## Rho-related GTP-binding protein RhoB (RHOB), Bos taurus [Q3ZBW5]

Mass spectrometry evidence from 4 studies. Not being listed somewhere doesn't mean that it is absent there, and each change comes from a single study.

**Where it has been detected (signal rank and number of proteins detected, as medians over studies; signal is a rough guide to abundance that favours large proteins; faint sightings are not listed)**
• cerebral cortex: #520 of 1200 (1 study)
• myoblasts: #1800 of 4800 (1 study)
• kidney: #2700 of 5200 (1 study)

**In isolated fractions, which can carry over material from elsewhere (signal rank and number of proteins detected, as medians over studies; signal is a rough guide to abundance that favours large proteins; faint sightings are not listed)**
• rod outer segments, membranes: #290 of 2900 (1 study)